== rab1ba (ZRAB1B, member RAS oncogene family a), Danio rerio ==

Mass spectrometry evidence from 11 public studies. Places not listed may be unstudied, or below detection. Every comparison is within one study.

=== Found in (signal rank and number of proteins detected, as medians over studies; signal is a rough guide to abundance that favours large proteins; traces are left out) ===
- larva: #250 of 1300 (1 study)
- embryo: #330 of 2200 (2 studies, 130 to 540)
- PAC2 cells: #710 of 6400 (1 study)
- sperm: #700 of 4700 (1 study)
- atrium: #760 of 5300 (1 study)
- endothelial cells: #470 of 2000 (1 study)
- ventricle: #840 of 5000 (1 study)
- liver: #900 of 5200 (1 study)
- eye: #700 of 2700 (1 study)
- medulla oblongata: #360 of 580 (1 study)
- tectum and habenula: #400 of 720 (1 study)
- telencephalon: #400 of 700 (1 study)
- larval trunk: #1400 of 5700 (1 study)